Title: Caenorhabditis elegans E3 ubiquitin-protein ligase listerin (Y54E10A.11)

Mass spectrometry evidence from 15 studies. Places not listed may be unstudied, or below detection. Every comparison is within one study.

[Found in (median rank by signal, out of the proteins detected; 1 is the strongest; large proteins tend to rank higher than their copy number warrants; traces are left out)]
L4 larva; #1100 of 6000 (1 study)
larva; #1300 of 3300 (1 study)
young adult; #1700 of 5200 (2 studies, 1400 to 2100)
whole animal; #1800 of 5000 (3 studies, 1500 to 2700)
whole body; #2700 of 5300 (4 studies, 1800 to 3600)
dauer larva; #2100 of 3100 (1 study)
whole organism; #2600 of 4800 (4 studies, 1600 to 3500)

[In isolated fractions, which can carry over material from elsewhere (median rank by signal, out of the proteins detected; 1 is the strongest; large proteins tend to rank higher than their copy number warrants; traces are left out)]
whole animal, insoluble fraction; #1100 of 3900 (1 study)